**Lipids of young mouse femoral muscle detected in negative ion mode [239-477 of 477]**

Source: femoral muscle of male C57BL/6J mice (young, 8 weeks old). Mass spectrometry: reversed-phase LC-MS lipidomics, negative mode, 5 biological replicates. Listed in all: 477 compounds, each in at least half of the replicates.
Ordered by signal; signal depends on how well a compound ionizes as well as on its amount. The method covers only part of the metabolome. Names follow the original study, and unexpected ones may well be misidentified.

| name | seen in |
| --- | --- |
| PE O-42:8 | 5/5 |
| PS 34:1 | 5/5 |
| LPS 22:6 | 5/5 |
| Cer with a 25:1 acyl chain | 5/5 |
| SHexCer 24:0 | 5/5 |
| PS 36:5 | 5/5 |
| PE O-38:4 | 5/5 |
| LPG 18:2 | 5/5 |
| PS 34:0 | 5/5 |
| LPS 24:3 | 5/5 |
| PE O-35:2 | 5/5 |
| CL 71:4 | 5/5 |
| PE 42:5 | 5/5 |
| FA 20:0 | 5/5 |
| PS 44:8 | 5/5 |
| PS 44:1 | 5/5 |
| PE 40:2 | 5/5 |
| PG 38:7 | 5/5 |
| HexCer 25:1;O | 5/5 |
| PE O-32:1 | 5/5 |
| PI 38:1 | 5/5 |
| PE 37:2 | 5/5 |
| PI 34:2 | 5/5 |
| PE 34:0 | 5/5 |
| CL 67:4 | 4/5 |
| PE 32:2 | 5/5 |
| GM3 18:1 | 5/5 |
| PS 34:4 | 5/5 |
| Cer with a 21:0 acyl chain | 5/5 |
| PS 42:10 | 5/5 |
| HexCer with a 25:1 acyl chain | 5/5 |
| PG 34:3 | 5/5 |
| Cer 18:0;O3/24:0 | 5/5 |
| HexCer with a 24:2 acyl chain | 5/5 |
| PE 35:2 | 5/5 |
| PG 35:1 | 5/5 |
| PE 32:0 | 5/5 |
| LPS 21:0 | 5/5 |
| SHexCer 20:2 | 5/5 |
| PE O-40:2 | 5/5 |
| PE 38:8 | 5/5 |
| HexCer 26:1;O | 5/5 |
| PE 42:2 | 5/5 |
| PE O-40:3 | 5/5 |
| PE O-40:4 | 5/5 |
| SHexCer 22:0 | 5/5 |
| MLCL 52:5 | 5/5 |
| PE 37:5 | 5/5 |
| PG 31:0 | 5/5 |
| HexCer with a 26:1 acyl chain | 5/5 |
| DHCer 20:0 | 5/5 |
| CL 71:8 | 5/5 |
| LPI 22:6 | 5/5 |
| Cer with a 20:1 acyl chain | 5/5 |
| LPG 22:6 | 5/5 |
| Cer with a 16:1 acyl chain | 5/5 |
| HexCer 20:0;O | 5/5 |
| HexCer with a 26:0 acyl chain | 5/5 |
| PE O-37:5 | 5/5 |
| PA 38:4 | 5/5 |
| FA 18:3 | 5/5 |
| PG 36:5 | 5/5 |
| PE O-39:5 | 5/5 |
| FA 20:2 | 5/5 |
| Cer 18:0;O3/25:2 | 5/5 |
| Cer 18:0;O3/24:2 | 5/5 |
| SHexCer 20:1 | 5/5 |
| HexCer with a 20:0 acyl chain | 5/5 |
| Cer with a 24:3 acyl chain | 5/5 |
| deoxyCer 24:0 | 5/5 |
| deoxyDHCer 18:0 | 5/5 |
| FA 22:1 | 5/5 |
| PS 42:11 | 5/5 |
| Cer with a 19:1 acyl chain | 5/5 |
| Cer 18:0;O3/23:0 | 5/5 |
| PA 36:1 | 5/5 |
| FA 17:1 | 5/5 |
| PE 42:4 | 5/5 |
| PG 44:11 | 5/5 |
| PE 44:5 | 5/5 |
| CL 69:3 | 5/5 |
| PE 40:3 | 5/5 |
| PG 42:9 | 5/5 |
| HexCer with a 16:0 acyl chain | 5/5 |
| CL 67:3 | 5/5 |
| PE 44:9 | 5/5 |
| Cer 18:0;O3/22:0 | 5/5 |
| Cer with a 18:2 acyl chain | 5/5 |
| LPI 16:0 | 5/5 |
| CL 66:1 | 5/5 |
| PG 35:2 | 5/5 |
| LPE 16:1 | 5/5 |
| LPE 17:0 | 5/5 |
| Cer with a 26:1 acyl chain | 5/5 |
| GT1 18:0 | 5/5 |
| CerP 24:1 | 5/5 |
| PE O-35:3 | 5/5 |
| LPA 16:0 | 5/5 |
| SHexCer 18:1 | 5/5 |
| PE 37:1 | 5/5 |
| PE 44:4 | 5/5 |
| PA 36:4 | 5/5 |
| MLCL 58:9 | 5/5 |
| GD1 18:0 | 5/5 |
| LPE 20:1 | 5/5 |
| LPE 22:4 | 5/5 |
| SHexCer 24:3 | 5/5 |
| PG 40:6 | 5/5 |
| PG 42:8 | 5/5 |
| GM3 24:1 | 5/5 |
| PE O-37:2 | 5/5 |
| FA 18:1;O | 5/5 |
| FA 20:3 | 5/5 |
| FA 20:5 | 5/5 |
| GD1 16:0 | 5/5 |
| LPI 20:3 | 5/5 |
| LPG 16:0 | 5/5 |
| DHCer 22:0 | 5/5 |
| GD1 24:1 | 5/5 |
| MLCL 54:5 | 5/5 |
| PS 32:0 | 5/5 |
| LPE 20:5 | 5/5 |
| PE 30:0 | 5/5 |
| LPI 18:1 | 5/5 |
| FA 24:1 | 5/5 |
| LPE O-18:3 | 5/5 |
| LPS 18:1 | 5/5 |
| PA 30:0 | 5/5 |
| PI 40:8 | 5/5 |
| LPS 23:0 | 5/5 |
| Cer with a 25:2 acyl chain | 5/5 |
| deoxyCer 24:1 | 5/5 |
| HexCer 24:2;O | 5/5 |
| PE O-36:1 | 5/5 |
| Cer 18:0;O3/25:1 | 5/5 |
| Cer with a 14:0 acyl chain | 5/5 |
| PE 33:1 | 5/5 |
| Cer with a 26:0 acyl chain | 5/5 |
| PE 36:0 | 5/5 |
| PE 42:3 | 5/5 |
| PG 42:11 | 5/5 |
| PE 33:2 | 5/5 |
| CL 64:2 | 4/5 |
| LPS 23:1 | 5/5 |
| PG 33:0 | 5/5 |
| deoxyDHCer 22:0 | 5/5 |
| FA 22:4 | 5/5 |
| LPS 23:2 | 5/5 |
| PS 34:3 | 5/5 |
| HexCer with a 18:0 acyl chain | 5/5 |
| LPE O-17:1 | 5/5 |
| HexCer with a 26:2 acyl chain | 5/5 |
| GD1 17:0 | 5/5 |
| deoxyDHCer 20:0 | 5/5 |
| deoxyCer 22:0 | 5/5 |
| FA 24:0 | 5/5 |
| PA 34:0 | 5/5 |
| HexCer with a 23:1 acyl chain | 5/5 |
| PE 39:8 | 5/5 |
| PG 33:2 | 5/5 |
| deoxyDHCer 24:0 | 5/5 |
| LPS 22:1 | 5/5 |
| LPS 26:1 | 5/5 |
| deoxyDHCer 23:0 | 5/5 |
| PG 40:9 | 5/5 |
| PA 36:5 | 5/5 |
| PE 34:4 | 5/5 |
| LPS 24:1 | 5/5 |
| PE O-37:3 | 5/5 |
| FA 22:0 | 5/5 |
| PA 40:7 | 5/5 |
| PA 34:2 | 5/5 |
| LPS 22:0 | 5/5 |
| FA 18:2;O | 5/5 |
| PA 38:2 | 5/5 |
| LPE O-20:1 | 5/5 |
| HexCer with a 22:1 acyl chain | 4/5 |
| FA 22:2 | 5/5 |
| PG 40:5 | 5/5 |
| PG 30:1 | 5/5 |
| PA 40:4 | 5/5 |
| GT1 22:0 | 5/5 |
| LPS 21:1 | 5/5 |
| PI 40:3 | 5/5 |
| PS 38:7 | 5/5 |
| FA 14:1 | 5/5 |
| Cer 18:0;O3/22:1 | 5/5 |
| Cer with a 26:4 acyl chain | 5/5 |
| Cer with a 23:2 acyl chain | 5/5 |
| PG 31:1 | 5/5 |
| PS 32:2 | 4/5 |
| LPS 19:0 | 5/5 |
| LPE 20:3 | 5/5 |
| LPS 24:2 | 4/5 |
| SHexCer 23:2 | 5/5 |
| PE 35:1 | 5/5 |
| PS 40:9 | 5/5 |
| Cer 18:0;O3/26:1 | 3/5 |
| Cer 18:0;O3/26:2 | 5/5 |
| SHexCer 14:0 | 5/5 |
| LPE 22:1 | 5/5 |
| FA 18:0;O | 5/5 |
| PA 40:8 | 5/5 |
| PS 36:6 | 5/5 |
| FA 24:6 | 5/5 |
| FA 16:2 | 5/5 |
| LPS 20:1 | 5/5 |
| LPS 24:0 | 5/5 |
| PI 34:4 | 5/5 |
| PE O-42:9 | 5/5 |
| S1P | 4/5 |
| PE O-39:3 | 5/5 |
| LPS 22:5 | 5/5 |
| PE 30:1 | 5/5 |
| PA 32:1 | 5/5 |
| SHexCer 21:1 | 5/5 |
| LPE 19:0 | 5/5 |
| FA 30:0 | 4/5 |
| LPE 14:0 | 5/5 |
| LPS 26:2 | 5/5 |
| LPE 17:1 | 5/5 |
| LPG 16:1 | 5/5 |
| FA 24:5 | 4/5 |
| LPS 16:0 | 4/5 |
| HexCer 22:1;O | 4/5 |
| LPS 26:0 | 5/5 |
| FA 14:2 | 5/5 |
| deoxyCer 20:0 | 3/5 |
| LPS 22:4 | 5/5 |
| LPG 22:5 | 5/5 |
| PS 32:1 | 4/5 |
| PA 30:1 | 3/5 |
| PA 32:2 | 5/5 |
| LPS 20:2 | 5/5 |
| LPA 16:1 | 5/5 |
| FA 22:3 | 3/5 |
| FA 22:6;O | 5/5 |
| LPS 20:4 | 5/5 |
| PI 32:2 | 3/5 |